# Synaptophysin-like 2 (SYPL2) in Bos taurus [Q0VBZ3]

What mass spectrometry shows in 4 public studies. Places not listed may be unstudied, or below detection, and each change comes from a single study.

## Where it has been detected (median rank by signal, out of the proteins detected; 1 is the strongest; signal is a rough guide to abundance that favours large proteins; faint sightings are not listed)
- longissimus thoracis muscle: no. 230 of 600 (1 study)
- skeletal muscle: no. 370 of 580 (2 studies, 140 to 610)
- myoblasts: no. 3200 of 4800 (1 study)

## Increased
- conventional differentiation medium vs undifferentiated myoblasts in myoblast medium [primary bovine myoblast lines derived from skeletal muscle and expanded in culture]: 3.7× (n=2)